Proteome of untreated human colon cancer epithelial cells in culture (rows 1–291 of 6114)

Human colon cancer epithelial cells were grown in culture without treatment and their proteins were measured by label-free mass spectrometry. They served as the untreated reference in a study that screened drug-like compounds for metabolic effects and then followed up selected hits with proteomics.

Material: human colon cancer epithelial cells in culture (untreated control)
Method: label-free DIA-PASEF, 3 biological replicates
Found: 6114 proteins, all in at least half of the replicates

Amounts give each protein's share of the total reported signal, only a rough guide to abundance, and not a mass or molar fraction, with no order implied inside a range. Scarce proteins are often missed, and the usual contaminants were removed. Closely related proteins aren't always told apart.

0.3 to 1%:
ACTG1 [P63261]
ANXA2 [P07355]
EEF1A1 [P68104]
ENO1 [P06733]
EZR [P15311]
GAPDH [P04406]
H1-4 [P10412]
H2AC18 [Q6FI13]
H2BC12L [P57053]
H3C15 [Q71DI3]
H4C1 [P62805]
HNRNPA2B1 [P22626]
HSP90AB1 [P08238]
HSPA8 [P11142]
HSPD1 [P10809]
HSPE1 [P61604]
KRT8 [P05787]
LDHB [P07195]
MIF [P14174]
NME2 [P22392]
NPM1 [P06748]
PFN1 [P07737]
PPIA [P62937]
PRDX6 [P30041]
TMSB10 [P63313]
TUBA1C [Q9BQE3]
TUBB [P07437]
TUBB3 [Q13509]
TXN [P10599]
YWHAE [P62258]
YWHAZ [P63104]

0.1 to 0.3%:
ABRACL [Q9P1F3]
ACTG2 [P63267]
ACTN4 [O43707]
AHCY [P23526]
ALDOA [P04075]
ANP32B [Q92688]
ANXA1 [P04083]
ANXA5 [P08758]
APC [P25054]
ARHGDIA [P52565]
ASMTL [O95671]
ATP5F1A [P25705]
ATP5F1B [P06576]
C1QBP [Q07021]
CALM1 [P0DP23]
CALR [P27797]
CBX3 [Q13185]
CCT2 [P78371]
CCT3 [P49368]
CCT4 [P50991]
CCT5 [P48643]
CCT6A [P40227]
CCT7 [Q99832]
CCT8 [P50990]
CFL1 [P23528]
CKB [P12277]
CLIC1 [O00299]
CLTC [Q00610]
DDX39B [Q13838]
DDX5 [P17844]
EEF1B2 [P24534]
EEF1G [P26641]
EEF2 [P13639]
EIF4A1 [P60842]
EIF5A [P63241]
EIF6 [P56537]
ERH [P84090]
FASN [P49327]
FAU [P62861]
FLNA [P21333]
G3BP1 [Q13283]
GPI [P06744]
GSTO1 [P78417]
GSTP1 [P09211]
H2AZ1 [P0C0S5]
H2BC19P [Q6DRA6]
H3-7 [Q5TEC6]
HMGB2 [P26583]
HNRNPA1 [P09651]
HNRNPA3 [P51991]
HNRNPAB [Q99729]
HNRNPC [P07910]
HNRNPD [Q14103]
HNRNPDL [O14979]
HNRNPF [P52597]
HNRNPH1 [P31943]
HNRNPK [P61978]
HNRNPM [P52272]
HNRNPU [Q00839]
HSP90B1 [P14625]
HSPA1A [P0DMV8]
HSPA4 [P34932]
HSPA5 [P11021]
HSPA9 [P38646]
HSPB1 [P04792]
KIAA0586 [Q9BVV6]
KPNB1 [Q14974]
KRT18 [P05783]
KRT19 [P08727]
LDHA [P00338]
LMNA [P02545]
MDH2 [P40926]
MYL6 [P60660]
NACA [E9PAV3]
NAP1L1 [P55209]
NCL [P19338]
NFXL1 [Q6ZNB6]
NONO [Q15233]
NQO1 [P15559]
NUDC [Q9Y266]
P4HB [P07237]
PA2G4 [Q9UQ80]
PCBP2 [Q15366]
PDIA3 [P30101]
PEBP1 [P30086]
PKM [P14618]
PPA1 [Q15181]
PPIB [P23284]
PRDX1 [Q06830]
PRDX3 [P30048]
PTGES3 [Q15185]
PTMA [P06454]
PUM3 [Q15397]
RAB14 [P61106]
RAB1B [Q9H0U4]
RACK1 [P63244]
RAN [P62826]
RBMX [P38159]
RPL10A [P62906]
RPL11 [P62913]
RPL12 [P30050]
RPL13 [P26373]
RPL17 [P18621]
RPL19 [P84098]
RPL22 [P35268]
RPL23 [P62829]
RPL23A [P62750]
RPL27 [P61353]
RPL27A [P46776]
RPL28 [P46779]
RPL3 [P39023]
RPL31 [P62899]
RPL4 [P36578]
RPL6 [Q02878]
RPL7 [P18124]
RPL7A [P62424]
RPLP0 [P05388]
RPLP1 [P05386]
RPLP2 [P05387]
RPS10 [P46783]
RPS11 [P62280]
RPS12 [P25398]
RPS13 [P62277]
RPS14 [P62263]
RPS16 [P62249]
RPS18 [P62269]
RPS2 [P15880]
RPS20 [P60866]
RPS21 [P63220]
RPS24 [P62847]
RPS25 [P62851]
RPS27 [P42677]
RPS27A [P62979]
RPS28 [P62857]
RPS3 [P23396]
RPS3A [P61247]
RPS4X [P62701]
RPS5 [P46782]
RPS8 [P62241]
RPS9 [P46781]
RPSA [P08865]
SERBP1 [Q8NC51]
SET [Q01105]
SLC25A5 [P05141]
SNRPE [P62304]
SOD1 [P00441]
SRSF1 [Q07955]
SRSF7 [Q16629]
ST13 [P50502]
STIP1 [P31948]
SUMO2 [P61956]
SYNCRIP [O60506]
TAF15 [Q92804]
TKT [P29401]
TMPO [P42166]
TPI1 [P60174]
TPM3 [P06753]
TPT1 [P13693]
TUBA4A [P68366]
TUBB2A [Q13885]
TUBB4A [P04350]
TUFM [P49411]
UBA1 [P22314]
XRCC6 [P12956]
YBX1 [P67809]
YWHAG [P61981]
YWHAQ [P27348]

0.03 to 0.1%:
AKAP12 [Q02952]
ANP32A [P39687]
ANXA3 [P12429]
ARF1 [P84077]
ASNS [P08243]
ATP5MF [P56134]
ATP5MK [Q96IX5]
ATP5PD [O75947]
CCAR1 [Q8IX12]
CDC37 [Q16543]
CDK7 [P50613]
CYB5B [O43169]
CYCS [P99999]
DBI [P07108]
DDX3X [O00571]
EEF1A2 [Q05639]
EEF1D [P29692]
EIF1 [P41567]
EIF3C [Q99613]
EIF4B [P23588]
ETHE1 [O95571]
EWSR1 [Q01844]
FABP5 [Q01469]
FKBP4 [Q02790]
FSCN1 [Q16658]
G6PD [P11413]
GART [P22102]
GDI2 [P50395]
GLO1 [Q04760]
GRPEL1 [Q9HAV7]
HMGB1 [P09429]
HNRNPL [P14866]
HNRNPR [O43390]
HSP90AB4P [Q58FF6]
HSPH1 [Q92598]
ILF2 [Q12905]
IMPDH2 [P12268]
KHSRP [Q92945]
LGALS1 [P09382]
MATR3 [P43243]
MDH1 [P40925]
MTAP [Q13126]
MTPN [P58546]
MYL12B [O14950]
NIN [Q8N4C6]
PABPC1 [P11940]
PAICS [P22234]
PARP1 [P09874]
PCBP1 [Q15365]
PDIA4 [P13667]
PGAM1 [P18669]
PGK1 [P00558]
PHB1 [P35232]
PLEC [Q15149]
PPP2R1A [P30153]
PRDX2 [P32119]
PRMT1 [Q99873]
PRPS2 [P11908]
PTBP1 [P26599]
RBBP7 [Q16576]
RPL10 [P27635]
RPL14 [P50914]
RPL15 [P61313]
RPL18 [Q07020]
RPL18A [Q02543]
RPL30 [P62888]
RPL36 [Q9Y3U8]
RPL5 [P46777]
RPS15 [P62841]
RPS15A [P62244]
RPS19 [P39019]
RPS6 [P62753]
RPS7 [P62081]
S100A11 [P31949]
SFN [P31947]
SFPQ [P23246]
SNRNP70 [P08621]
SNRPD3 [P62318]
SNRPF [P62306]
SRP14 [P37108]
SRSF2 [Q01130]
SSB [P05455]
TCP1 [P17987]
TMSB4X [P62328]
TRIM28 [Q13263]
TUBB6 [Q9BUF5]
TXNDC5 [Q8NBS9]
UBE2L3 [P68036]
VCP [P55072]
VDAC1 [P21796]
VDAC2 [P45880]
XRCC5 [P13010]
YBX3 [P16989]

Histones, cytoskeletal actin and tubulin, glycolytic enzymes such as GAPDH, ENO1, LDHA and LDHB, and cytosolic and mitochondrial chaperones lead the list, as expected for a whole-cell proliferating proteome. The simple-epithelium keratins KRT8, KRT18 and KRT19 are among the more abundant proteins, consistent with the cells' intestinal epithelial origin. Values are each protein's percentage share of the total measured intensity, not absolute amounts.